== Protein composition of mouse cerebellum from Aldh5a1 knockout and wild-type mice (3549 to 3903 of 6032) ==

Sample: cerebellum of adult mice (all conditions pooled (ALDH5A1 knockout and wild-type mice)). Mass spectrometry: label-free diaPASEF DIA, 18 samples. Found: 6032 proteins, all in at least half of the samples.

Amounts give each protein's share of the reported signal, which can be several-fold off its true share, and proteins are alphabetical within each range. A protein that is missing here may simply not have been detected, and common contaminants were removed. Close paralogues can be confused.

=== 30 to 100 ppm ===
• Aamp Angio-associated migratory cell protein [J3QN89]
• Abcf3 ATP-binding cassette sub-family F member 3 [Q8K268]
• Ace Angiotensin-converting enzyme [P09470]
• Acsf3 Malonate--CoA ligase ACSF3, mitochondrial [Q3URE1]
• Acss1 Acetyl-coenzyme A synthetase 2-like, mitochondrial [Q99NB1]
• Adissp Adipose-secreted signaling protein [Q9D1K7]
• Akt2 RAC-beta serine/threonine-protein kinase [Q60823]
• Aldh18a1 Delta-1-pyrroline-5-carboxylate synthase [Q9Z110]
• Amacr Alpha-methylacyl-CoA racemase [O09174]
• Anxa4 Annexin A4 [P97429]
• Ap1s1 AP-1 complex subunit sigma-1A [P61967]
• Apeh Acylamino-acid-releasing enzyme [Q8R146]
• Arhgap23 Rho GTPase-activating protein 23 [Q69ZH9]
• Arhgap32 Rho GTPase-activating protein 32 [Q811P8]
• Arl6 ADP-ribosylation factor-like protein 6 [O88848]
• Armt1 Damage-control phosphatase ARMT1 [A6H630]
• Arpp19 cAMP-regulated phosphoprotein 19 [P56212]
• As3mt Arsenite methyltransferase [Q91WU5]
• Asb6 Ankyrin repeat and SOCS box protein 6 [Q91ZU1]
• Ass1 Argininosuccinate synthase [P16460]
• Astn2 Astrotactin-2 [Q80Z10]
• B3glct Beta-1,3-glucosyltransferase [Q8BHT6]
• Babam1 BRISC and BRCA1-A complex member 1 [Q3UI43]
• Bag4 BAG family molecular chaperone regulator 4 [Q8CI61]
• Bcam Basal cell adhesion molecule [Q9R069]
• Bcas3 BCAS3 microtubule associated cell migration factor [Q8CCN5]
• Borcs7 BLOC-1-related complex subunit 7 [Q9CRC6]
• Brd3 Bromodomain-containing protein 3 [Q8K2F0]
• C2cd2l Phospholipid transfer protein C2CD2L [Q80X80]
• C3 Complement C3 [P01027]
• Cacna1b Voltage-dependent N-type calcium channel subunit alpha [A2AIR7]
• Cacna1e Voltage-dependent R-type calcium channel subunit alpha-1E [Q61290]
• Cd151 CD151 antigen [O35566]
• Cdc37l1 Hsp90 co-chaperone Cdc37-like 1 [Q9CZP7]
• Cdc42bpa Serine/threonine-protein kinase MRCK alpha [A0A1D5RLQ9]
• Cdk9 Cyclin-dependent kinase 9 [Q99J95]
• Cdr2l Cerebellar degeneration-related protein 2-like [A2A6T1]
• Cfap418 Cilia- and flagella-associated protein 418 [Q3UJP5]
• Chmp1a Charged multivesicular body protein 1a [Q921W0]
• Clec2l C-type lectin domain family 2 member L [P0C7M9]
• Clmn Calmin [Q8C5W0]
• Clpx ATP-dependent clpX-like chaperone, mitochondrial [Q9JHS4]
• Cntn6 Contactin-6 [Q9JMB8]
• Cog7 Conserved oligomeric Golgi complex subunit 7 [Q3UM29]
• Cops7b COP9 signalosome complex subunit 7b [Q8BV13]
• Coq5 2-methoxy-6-polyprenyl-1,4-benzoquinol methylase, mitochondrial [Q9CXI0]
• Cox7a2l Cytochrome c oxidase subunit 7A2-like, mitochondrial [Q61387]
• Cpd Carboxypeptidase D [O89001]
• Cpt1a Carnitine O-palmitoyltransferase 1, liver isoform [P97742]
• Crabp1 Cellular retinoic acid-binding protein 1 [P62965]
• Crat Carnitine O-acetyltransferase [P47934]
• Crnkl1 Crooked neck-like protein 1 [P63154]
• Cstf1 Cleavage stimulation factor subunit 1 [Q99LC2]
• Ctnna3 Catenin alpha-3 [Q65CL1]
• Ctps1 CTP synthase 1 [P70698]
• Cyp51a1 Lanosterol 14-alpha demethylase [Q8K0C4]
• Dao D-amino-acid oxidase [P18894]
• Dguok Deoxyguanosine kinase, mitochondrial [Q9QX60]
• Dhrs13 Dehydrogenase/reductase SDR family member 13 [Q5SS80]
• Dnajc3 DnaJ homolog subfamily C member 3 [Q91YW3]
• Dst Dystonin [S4R1P5]
• Dus3l tRNA-dihydrouridine(47) synthase [NAD(P)(+)] [A0A0R4IZY9]
• Ecsit Evolutionarily conserved signaling intermediate in Toll pathway, mitochondrial [A0A0R4J174]
• Eif2b1 Translation initiation factor eIF2B subunit alpha [Q99LC8]
• Eif2b3 Translation initiation factor eIF2B subunit gamma [B1AUN2]
• Elmod1 ELMO domain-containing protein 1 [Q3V1U8]
• Entpd2 Ectonucleoside triphosphate diphosphohydrolase 2 [O55026]
• Evi5l Ecotropic viral integration site 5 like [H3BKQ3]
• F8VQD7
• Fads2 Acyl-CoA 6-desaturase [Q9Z0R9]
• Fam98a Protein FAM98A [Q3TJZ6]
• Fat1 FAT atypical cadherin 1 [A0A087WRT4]
• Fbxl16 F-box/LRR-repeat protein 16 [A2RT62]
• Fbxo21 F-box only protein 21 [Q8VDH1]
• Flii Protein flightless-1 homolog [Q9JJ28]
• Fryl FRY like transcription coactivator [F8VQ05]
• Fxr2 FMR1 autosomal homolog 2 [Q6P5B5]
• Gart Trifunctional purine biosynthetic protein adenosine-3 [Q64737]
• Gatm Glycine amidinotransferase, mitochondrial [Q9D964]
• Gcat 2-amino-3-ketobutyrate coenzyme A ligase, mitochondrial [O88986]
• Gfer FAD-linked sulfhydryl oxidase ALR [P56213]
• Gga1 ADP-ribosylation factor-binding protein GGA1 [Q8R0H9]
• Ggact Gamma-glutamylaminecyclotransferase [Q923B0]
• Gipc1 PDZ domain-containing protein GIPC1 [Q9Z0G0]
• Gmeb2 Glucocorticoid modulatory element-binding protein 2 [P58929]
• Gng7 Guanine nucleotide-binding protein G(I)/G(S)/G(O) subunit gamma-7 [Q61016]
• Gria3 Glutamate receptor 3 [Q9Z2W9]
• Gtf2b Transcription initiation factor IIB [P62915]
• Gtf2f2 General transcription factor IIF subunit 2 [Q8R0A0]
• Gtf3c1 General transcription factor 3C polypeptide 1 [Q8K284]
• Hebp2 Heme-binding protein 2 [Q9WU63]
• Hexb Beta-hexosaminidase subunit beta [P20060]
• Hs1bp3 HCLS1-binding protein 3 [Q3TC93]
• Hspa13 Heat shock 70 kDa protein 13 [Q8BM72]
• Htra2 Serine protease HTRA2, mitochondrial [Q9JIY5]
• Hycc2 Hyccin 2 [Q8C729]
• Iah1 Isoamyl acetate-hydrolyzing esterase 1 homolog [Q9DB29]
• Ift25 Intraflagellar transport protein 25 homolog [Q9D6H2]
• Igfbp7 Insulin-like growth factor-binding protein 7 [Q61581]
• Irf2bp2 Interferon regulatory factor 2-binding protein 2 [E9Q1P8]
• Jagn1 Protein jagunal homolog 1 [Q5XKN4]
• Jpt1 Jupiter microtubule associated homolog 1 [P97825]
• Kdm1a Lysine-specific histone demethylase 1A [Q6ZQ88]
• Kifap3 Kinesin-associated protein 3 [P70188]
• Klf13 Krueppel-like factor 13 [Q9JJZ6]
• Kyat1 Kynurenine--oxoglutarate transaminase 1 [Q8BTY1]
• Lage3 EKC/KEOPS complex subunit Lage3 [Q9CR70]
• Larp4b La-related protein 4B [Q6A0A2]
• Ldah Lipid droplet-associated hydrolase [Q8BVA5]
• Lpcat3 Lysophospholipid acyltransferase 5 [Q91V01]
• Lrfn3 Leucine-rich repeat and fibronectin type-III domain-containing protein 3 [Q8BLY3]
• Luzp1 Leucine zipper protein 1 [Q8R4U7]
• Lynx1 Ly-6/neurotoxin-like protein 1 [P0DP60]
• Lysmd1 LysM and putative peptidoglycan-binding domain-containing protein 1 [Q9D0E3]
• Macrod1 ADP-ribose glycohydrolase MACROD1 [Q922B1]
• Maneal Glycoprotein endo-alpha-1,2-mannosidase-like protein [Q6P1J0]
• Map1s Microtubule-associated protein 1S [Q8C052]
• Mapda N6-Methyl-AMP deaminase [Q80SY6]
• Mapk8 Mitogen-activated protein kinase 8 [Q91Y86]
• Mb21d2 Nucleotidyltransferase MB21D2 [D3Z742]
• Med29 Mediator of RNA polymerase II transcription subunit 29 [Q9DB91]
• Mix23 Protein MIX23 [Q8R3Q6]
• Mlf2 Myeloid leukemia factor 2 [Q99KX1]
• Mmab Corrinoid adenosyltransferase MMAB [Q9D273]
• Mon1a Vacuolar fusion protein MON1 homolog A [Q6PDG8]
• Mon2 Protein MON2 homolog [Q80TL7]
• Mrpl16 Large ribosomal subunit protein uL16m [Q99N93]
• Mrpl3 Large ribosomal subunit protein uL3m [Q99N95]
• Mrpl4 Large ribosomal subunit protein uL4m [Q9DCU6]
• Mrpl46 Large ribosomal subunit protein mL46 [Q9EQI8]
• Mrps16 Small ribosomal subunit protein bS16m [Q9CPX7]
• Mrps9 Small ribosomal subunit protein uS9m [Q9D7N3]
• Mrto4 mRNA turnover protein 4 homolog [Q9D0I8]
• Msto1 Protein misato homolog 1 [Q2YDW2]
• Mtmr7 Phosphatidylinositol-3-phosphate phosphatase MTMR7 [Q9Z2C9]
• Mybbp1a Myb-binding protein 1A [Q7TPV4]
• Naa35 N-alpha-acetyltransferase 35, NatC auxiliary subunit [Q6PHQ8]
• Naa50 N-alpha-acetyltransferase 50 [Q6PGB6]
• Naaa N-acylethanolamine-hydrolyzing acid amidase [Q9D7V9]
• Nav1 Neuron navigator 1 [Q8CH77]
• Ncbp2 Nuclear cap-binding protein subunit 2 [Q9CQ49]
• Ncbp3 Nuclear cap-binding protein subunit 3 [Q8BZR9]
• Ndel1 Nuclear distribution protein nudE-like 1 [Q9ERR1]
• Neurod2 Neurogenic differentiation factor 2 [Q62414]
• Nisch Nischarin [Q80TM9]
• Nkrf NF-kappa-B-repressing factor [Q8BY02]
• Nop10 H/ACA ribonucleoprotein complex subunit 3 [Q9CQS2]
• Nr2c2 Nuclear receptor subfamily 2 group C member 2 [P49117]
• Nsd2 Histone-lysine N-methyltransferase NSD2 [Q8BVE8]
• Nudt16 U8 snoRNA-decapping enzyme [Q6P3D0]
• Nup54 Nuclear pore complex protein Nup54 [Q8BTS4]
• Nvl Nuclear valosin-containing protein-like [Q9DBY8]
• Olfm1 Noelin [O88998]
• Ophn1 Oligophrenin-1 [Q99J31]
• Oxsm 3-oxoacyl-[acyl-carrier-protein] synthase, mitochondrial [Q9D404]
• P33monox Putative monooxygenase p33MONOX [Q9DBN4]
• Pag1 Phosphoprotein associated with glycosphingolipid-enriched microdomains 1 [Q3U1F9]
• Pam16 Mitochondrial import inner membrane translocase subunit TIM16 [Q9CQV1]
• Pcna Proliferating cell nuclear antigen [P17918]
• Pcyt1a Choline-phosphate cytidylyltransferase A [P49586]
• Pdcl3 Phosducin-like protein 3 [Q8BVF2]
• Pde5a cGMP-specific 3',5'-cyclic phosphodiesterase [Q8CG03]
• Pi4k2a Phosphatidylinositol 4-kinase type 2-alpha [Q2TBE6]
• Pik3c3 Phosphatidylinositol 3-kinase catalytic subunit type 3 [Q6PF93]
• Pip4p2 Type 2 phosphatidylinositol 4,5-bisphosphate 4-phosphatase [Q9CZX7]
• Pisd Phosphatidylserine decarboxylase proenzyme, mitochondrial [Q8BSF4]
• Plaat3 Phospholipase A and acyltransferase 3 [Q8R3U1]
• Plcl1 Inactive phospholipase C-like protein 1 [Q3USB7]
• Plekha1 Pleckstrin homology domain-containing family A member 1 [Q8BUL6]
• Pnkd Probable thioesterase PNKD [Q69ZP3]
• Pofut1 GDP-fucose protein O-fucosyltransferase 1 [Q91ZW2]
• Polr2h DNA-directed RNA polymerases I, II, and III subunit RPABC3 [Q923G2]
• Ppfia2 Liprin-alpha-2 [Q8BSS9]
• Ppm1f Protein phosphatase 1F [Q8CGA0]
• Ppm1l Protein phosphatase 1L [Q8BHN0]
• Ppox Protoporphyrinogen oxidase [P51175]
• Ppp2r2c Serine/threonine-protein phosphatase 2A 55 kDa regulatory subunit B gamma isoform [Q8BG02]
• Ppp2r5a Serine/threonine-protein phosphatase 2A 56 kDa regulatory subunit alpha isoform [Q6PD03]
• Ppp6c Serine/threonine-protein phosphatase 6 catalytic subunit [Q9CQR6]
• Pptc7 Protein phosphatase PTC7 homolog [Q6NVE9]
• Prkaca cAMP-dependent protein kinase catalytic subunit alpha [P05132]
• Prkcz Protein kinase C zeta type [Q02956]
• Prmt5 Protein arginine N-methyltransferase 5 [A0A0R4J049]
• Ptpmt1 Phosphatidylglycerophosphatase and protein-tyrosine phosphatase 1 [Q66GT5]
• Ptpn1 Tyrosine-protein phosphatase non-receptor type 1 [P35821]
• Ptpn9 Tyrosine-protein phosphatase non-receptor type 9 [O35239]
• Qtrt1 Queuine tRNA-ribosyltransferase catalytic subunit 1 [Q9JMA2]
• Rab12 Ras-related protein Rab-12 [P35283]
• Rap2b Ras-related protein Rap-2b [P61226]
• Rap2c Ras-related protein Rap-2c [Q8BU31]
• Rapgef2 Rap guanine nucleotide exchange factor 2 [A0A0A6YWG7]
• Renbp N-acylglucosamine 2-epimerase [P82343]
• Rpa2 Replication protein A 32 kDa subunit [Q62193]
• Rpp30 Ribonuclease P protein subunit p30 [O88796]
• Rps6ka2 Ribosomal protein S6 kinase alpha-2 [Q9WUT3]
• Rsl1d1 Ribosomal L1 domain-containing protein 1 [Q8BVY0]
• Rundc3a RUN domain-containing protein 3A [O08576]
• S100a16 Protein S100-A16 [Q9D708]
• Sardh Sarcosine dehydrogenase, mitochondrial [Q99LB7]
• Sdf4 45 kDa calcium-binding protein [Q61112]
• Sec62 Translocation protein SEC62 [Q8BU14]
• Selenoo Protein adenylyltransferase SelO, mitochondrial [Q9DBC0]
• Serinc1 Serine incorporator 1 [Q9QZI8]
• Setd3 Actin-histidine N-methyltransferase [Q91WC0]
• Sf3a3 Splicing factor 3A subunit 3 [Q9D554]
• Shmt1 Serine hydroxymethyltransferase, cytosolic [P50431]
• Sidt1 SID1 transmembrane family, member 1 [E9Q247]
• Skic2 Superkiller complex protein 2 [Q6NZR5]
• Slc25a27 Mitochondrial uncoupling protein 4 [Q9D6D0]
• Slc39a6 Zinc transporter ZIP6 [Q8C145]
• Slc44a2 Choline transporter-like protein 2 [Q8BY89]
• Slmap Sarcolemmal membrane-associated protein [Q3URD3]
• Sltm SAFB-like transcription modulator [Q8CH25]
• Smad2 Mothers against decapentaplegic homolog 2 [Q62432]
• Smap1 Stromal membrane-associated protein 1 [Q91VZ6]
• Snapin SNARE-associated protein Snapin [Q9Z266]
• Spcs3 Signal peptidase complex subunit 3 [Q6ZWQ7]
• Sqor Sulfide:quinone oxidoreductase, mitochondrial [Q9R112]
• Ssu72 RNA polymerase II subunit A C-terminal domain phosphatase SSU72 [Q9CY97]
• Stam2 Signal transducing adapter molecule 2 [O88811]
• Stk17b Serine/threonine-protein kinase 17B [Q8BG48]
• Stk38 Serine/threonine-protein kinase 38 [Q91VJ4]
• Strip2 Striatin-interacting proteins 2 [Q8C9H6]
• Stx16 Syntaxin-16 [Q8BVI5]
• Stx4 Syntaxin-4 [P70452]
• Stxbp3 Syntaxin-binding protein 3 [Q60770]
• Surf4 Surfeit locus protein 4 [Q64310]
• Syf2 Pre-mRNA-splicing factor SYF2 [Q9D198]
• Tanc1 Protein TANC1 [Q0VGY8]
• Tango2 Transport and Golgi organization 2 homolog [P54797]
• Tmed4 Transmembrane emp24 domain-containing protein 4 [Q8R1V4]
• Tmed5 Transmembrane emp24 domain-containing protein 5 [Q9CXE7]
• Tmem106b Transmembrane protein 106B [Q80X71]
• Tmsb15b1 Thymosin beta [A2AF33]
• Toe1 Target of EGR1 protein 1 [Q9D2E2]
• Tomm34 Mitochondrial import receptor subunit TOM34 [Q9CYG7]
• Trappc11 Trafficking protein particle complex subunit 11 [B2RXC1]
• Ttc9 Tetratricopeptide repeat protein 9A [Q3V038]
• Ttyh2 Protein tweety homolog 2 [Q3TH73]
• Uba5 Ubiquitin-like modifier-activating enzyme 5 [Q8VE47]
• Ubr4 E3 ubiquitin-protein ligase UBR4 [A2AN08]
• Usp15 Ubiquitin carboxyl-terminal hydrolase 15 [Q8R5H1]
• Usp24 Ubiquitin carboxyl-terminal hydrolase 24 [B1AY13]
• Usp3 Ubiquitin carboxyl-terminal hydrolase 3 [Q91W36]
• Usp47 Ubiquitin carboxyl-terminal hydrolase 47 [Q8BY87]
• Vasp Vasodilator-stimulated phosphoprotein [P70460]
• Vps13c Intermembrane lipid transfer protein VPS13C [Q8BX70]
• Vps51 Vacuolar protein sorting-associated protein 51 homolog [Q3UVL4]
• Vwa1 von Willebrand factor A domain-containing protein 1 [Q8R2Z5]
• Wdfy3 WD repeat and FYVE domain-containing protein 3 [Q6VNB8]
• Wdr33 pre-mRNA 3' end processing protein WDR33 [Q8K4P0]
• Wdr41 WD repeat-containing protein 41 [Q3UDP0]
• Xpo5 Exportin-5 [Q924C1]
• Xpo6 Exportin-6 [Q924Z6]
• Zc3h4 Zinc finger CCCH domain-containing protein 4 [Q6ZPZ3]
• Znf787 Zinc finger protein 787 [Q8BIF9]

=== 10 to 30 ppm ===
• Aamdc Mth938 domain-containing protein [Q8R0P4]
• Abhd17b Alpha/beta hydrolase domain-containing protein 17B [Q7M759]
• Abhd4 (Lyso)-N-acylphosphatidylethanolamine lipase [Q8VD66]
• Acp6 Lysophosphatidic acid phosphatase type 6 [Q8BP40]
• Afg3l2 Mitochondrial inner membrane m-AAA protease component AFG3L2 [Q8JZQ2]
• Ag2 Uncharacterized protein C11orf96 homolog [Q3UPL5]
• Aida Axin interactor, dorsalization-associated protein [Q8C4Q6]
• Aldh1b1 Aldehyde dehydrogenase X, mitochondrial [Q9CZS1]
• Alkbh6 Probable RNA/DNA demethylase ALKBH6 [Q8K2U2]
• Amdhd2 N-acetylglucosamine-6-phosphate deacetylase [Q8JZV7]
• Anapc1 Anaphase-promoting complex subunit 1 [P53995]
• Arap1 Arf-GAP with Rho-GAP domain, ANK repeat and PH domain-containing protein 1 [Q4LDD4]
• Arhgap21 Rho GTPase-activating protein 21 [Q6DFV3]
• B3gat3 Galactosylgalactosylxylosylprotein 3-beta-glucuronosyltransferase 3 [P58158]
• Bag1 BAG family molecular chaperone regulator 1 [Q60739]
• Bcas2 Pre-mRNA-splicing factor SPF27 [Q9D287]
• C9orf72 Guanine nucleotide exchange factor C9orf72 homolog [Q6DFW0]
• Cab39l Calcium-binding protein 39-like [Q9DB16]
• Cav1 Caveolin-1 [P49817]
• Cavin1 Caveolae-associated protein 1 [O54724]
• Ccdc124 Coiled-coil domain-containing protein 124 [Q9D8X2]
• Ccdc88a Girdin [Q5SNZ0]
• Cherp Calcium homeostasis endoplasmic reticulum protein [Q8CGZ0]
• Clybl Citramalyl-CoA lyase, mitochondrial [Q8R4N0]
• Cnpy3 Protein canopy homolog 3 [Q9DAU1]
• Commd1 COMM domain-containing protein 1 [Q8K4M5]
• Coro2a Coronin-2A [Q8C0P5]
• Cpsf1 Cleavage and polyadenylation specificity factor subunit 1 [Q9EPU4]
• Cpsf3 Cleavage and polyadenylation specificity factor subunit 3 [Q9QXK7]
• Cryzl1 Quinone oxidoreductase-like protein 1 [Q921W4]
• Cux1 Homeobox protein cut-like 1 [P53564]
• Derpc Decreased expression in renal and prostate cancer protein [P0CG14]
• Dmd Dystrophin [P11531]
• Dtx3 Probable E3 ubiquitin-protein ligase DTX3 [Q80V91]
• Egln1 Egl nine homolog 1 [Q91YE3]
• Emb Embigin [P21995]
• Enpp5 Ectonucleotide pyrophosphatase/phosphodiesterase family member 5 [Q9EQG7]
• Fam13c Protein FAM13C [Q9DBR2]
• Fam234b Protein FAM234B [Q8BYI8]
• Frmd8 FERM domain-containing protein 8 [Q3UFK8]
• Gcn1 Stalled ribosome sensor GCN1 [E9PVA8]
• Gyg1 Glycogenin-1 [V9GX26]
• Hspg2 Basement membrane-specific heparan sulfate proteoglycan core protein [E9PZ16]
• Icam5 Intercellular adhesion molecule 5 [Q60625]
• Katnal1 Katanin p60 ATPase-containing subunit A-like 1 [Q8K0T4]
• Kdelr1 ER lumen protein-retaining receptor 1 [Q99JH8]
• Lhfpl3 Lipoma HMGIC fusion partner-like 3 [A0A0G2JGI3]
• Lrrc7 Leucine-rich repeat-containing protein 7 [Q80TE7]
• Mef2d Myocyte-specific enhancer factor 2D [Q63943]
• Mrpl22 Large ribosomal subunit protein uL22m [Q8BU88]
• Mrps12 Small ribosomal subunit protein uS12m [O35680]
• Mta3 Metastasis-associated protein MTA3 [Q924K8]
• Mvk Mevalonate kinase [Q9R008]
• Nacad NAC-alpha domain-containing protein 1 [Q5SWP3]
• Nckipsd NCK-interacting protein with SH3 domain [Q9ESJ4]
• Nipbl Nipped-B-like protein [Q6KCD5]
• Nrbp2 Nuclear receptor-binding protein 2 [Q91V36]
• Nub1 NEDD8 ultimate buster 1 [P54729]
• Nup133 Nuclear pore complex protein Nup133 [Q8R0G9]
• Pde12 2',5'-phosphodiesterase 12 [Q3TIU4]
• Pik3ca Phosphatidylinositol 4,5-bisphosphate 3-kinase catalytic subunit alpha isoform [P42337]
• Pin4 Peptidyl-prolyl cis-trans isomerase NIMA-interacting 4 [Q9CWW6]
• Poglut1 Protein O-glucosyltransferase 1 [Q8BYB9]
• Polr2g DNA-directed RNA polymerase II subunit RPB7 [P62488]
• Pomgnt2 Protein O-linked-mannose beta-1,4-N-acetylglucosaminyltransferase 2 [Q8BW41]
• Ppat Amidophosphoribosyltransferase [Q8CIH9]
• Ppm1g Protein phosphatase 1G [Q61074]
• Prorsd1 Prolyl-tRNA synthetase associated domain-containing protein 1 [Q9D820]
• Ptk2b Protein-tyrosine kinase 2-beta [Q9QVP9]
• Pum2 Pumilio homolog 2 [Q80U58]
• Rcbtb2 RCC1 and BTB domain-containing protein 2 [Q99LJ7]
• Reps1 RalBP1-associated Eps domain-containing protein 1 [O54916]
• Ric8a Chaperone Ric-8A [Q3TIR3]
• Rmdn1 Regulator of microtubule dynamics protein 1 [Q9DCV4]
• Rprd1a Regulation of nuclear pre-mRNA domain-containing protein 1A [Q8VDS4]
• Sec11a Signal peptidase complex catalytic subunit SEC11A [Q9R0P6]
• Slc4a1ap Solute carrier family 4 (anion exchanger), member 1, adaptor protein [E9PX68]
• Slc4a3 Anion exchange protein 3 [P16283]
• Snf8 Vacuolar-sorting protein SNF8 [Q9CZ28]
• Snx13 Sorting nexin-13 [Q6PHS6]
• Sphkap A-kinase anchor protein SPHKAP [Q6NSW3]
• Sqstm1 Sequestosome-1 [Q64337]
• Ssr3 Translocon-associated protein subunit gamma [Q9DCF9]
• Stx17 Syntaxin-17 [Q9D0I4]
• Syngap1 Ras/Rap GTPase-activating protein SynGAP [F6SEU4]
• Tacc1 Transforming, acidic coiled-coil containing protein 1 [F8VQ95]
• Taok1 Serine/threonine-protein kinase TAO1 [Q5F2E8]
• Tbc1d17 TBC1 domain family member 17 [Q8BYH7]
• Tigar Fructose-2,6-bisphosphatase TIGAR [Q8BZA9]
• Tnfaip8 Tumor necrosis factor alpha-induced protein 8 [Q921Z5]
• Ube4a Ubiquitin conjugation factor E4 [G3X9Y5]
• Ubl7 Ubiquitin-like protein 7 [Q91W67]
• Vps18 Vacuolar protein sorting-associated protein 18 homolog [Q8R307]
• Wdr18 WD repeat-containing protein 18 [Q4VBE8]
• Wdr44 WD repeat-containing protein 44 [Q6NVE8]
• Yars2 Tyrosine--tRNA ligase, mitochondrial [Q8BYL4]
• Zc3h18 Zinc finger CCCH domain-containing protein 18 [Q0P678]
• Zdhhc5 Palmitoyltransferase ZDHHC5 [Q8VDZ4]
• Zfand6 AN1-type zinc finger protein 6 [Q9DCH6]